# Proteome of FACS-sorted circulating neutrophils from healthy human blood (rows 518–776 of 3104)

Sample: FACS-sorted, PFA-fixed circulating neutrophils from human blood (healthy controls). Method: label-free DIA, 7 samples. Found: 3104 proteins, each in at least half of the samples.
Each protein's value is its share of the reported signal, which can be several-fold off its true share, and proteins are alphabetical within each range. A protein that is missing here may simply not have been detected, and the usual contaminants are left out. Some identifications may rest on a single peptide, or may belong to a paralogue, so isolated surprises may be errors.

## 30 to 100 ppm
ACAA1; ACADM; ACADVL; ACOX1; ACSL4; ACTR1B; ADAM10; ADAM8; ADGRE5; ADPGK; AGPS; AGTRAP; ALDH1A2; AMBP; ANKRD22; ANXA3; ANXA5; ANXA6; AP2B1; AP2S1; ARAP1; ARHGAP4; ARHGAP9; ARHGDIA.
ARHGEF2; ARL8A; ARPC5; ARRB2; ASS1; ATL3; ATP1A1; ATP5F1C; ATP5F1D; ATP5MJ; ATP5PB; ATP5PO; ATP6V0A1; ATP8A1; BOLA2; BRI3; BRI3BP; BSG; C1QBP; CA2; CBX3; CCS; CD93; CDA.
CDK16; CFD; COMT; COPA; COPB1; COX5B; COX6C; COX7A2; CSNK2A2; CYSTM1; DBNL; DDI2; DHX9; DNAJC13; DNAJC5; DNM2; DOCK2; DOK3; DYNC1H1; EBP; EFTUD2; EIF4A3; EIF4H; ELMO1.
EPB41; EPHX1; ERLIN2; ETFA; EVI2B; FCGR2A; FEN1; FGL2; FN1; G6PD; GLUD1; GMFG; GNAS; GNB4; GNS; GOT2; GPD2; GPI; GRK6; GSTK1; GSTO1; GSTP1; HABP2; HBG1.
HCLS1; HEXA; HEXB; HIDE1; HK1; HLA-C; HLA-H; HNRNPF; HNRNPR; HRAS; HRG; HSD17B10; HSD17B4; HSPA9; IARS2; IFI16; IGKV3-15; IK; ILF2; ILF3; ILVBL; IMMT; IPO5; ITIH2.
ITIH3; KHSRP; KIF5C; KNG1; KRT19; LAMTOR3; LMAN1; LMAN2; LRG1; LRRN2; LSM8; MANF; MARK2; MFSD10; MIF; MLEC; MLH3; MTA2; MTPN; MYDGF; MYH14; MYO18A; NAPA; NCF4.
NCL; NCSTN; NDUFA4; NNT; NSFL1C; OSBPL8; OTULINL; PA2G4; PARK7; PDIA4; PECAM1; PHB1; PHB2; PIP4P2; PLAUR; PLCG2; PLD1; PML; PPP2CB; PPP2R1A; PRCP; PREX1; PRKCD; PRPF8.
PRSS3; PRSS57; PSTPIP1; PYGL; QPCT; RAB11FIP1; RAB14; RAB18; RAB21; RAB5C; RALY; RAP1A; RAP2A; RASAL3; RCC2; REEP5; RGS19; RNASET2; RNPS1; RPL13; RPL5; RPL7; RPL8; RPS14.
RPS18; RPS19; RPS3; RPS4X; RPS9; RPSA; S100A4; SARNP; SCCPDH; SEPTIN6; SERPINA7; SERPINB13; SF3B1; SF3B3; SFXN1; SLC15A4; SLC16A3; SMC1A; SMC3; SMCHD1; SNAP23; SNRPE; SNRPG; SNX3.
SPCS2; SPI1; SSR4; STAG2; STBD1; STEAP4; STIM1; STK10; STT3B; STX7; STXBP2; SUCLG1; SYTL1; TAP1; TBXAS1; TECR; TIMP2; TM9SF2; TMED10; TMED5; TMEM205; TMEM63A; TOP1; TPD52L2.
TPM4; TUBB1; TUBGCP2; TXN; TXNL1; U2AF2; UBE2M; UQCRC1; UQCRC2; USP5; VASP; VCP; VDAC3; VNN1; VPS26A; VRK1; XRN2; YWHAE; ZNF207.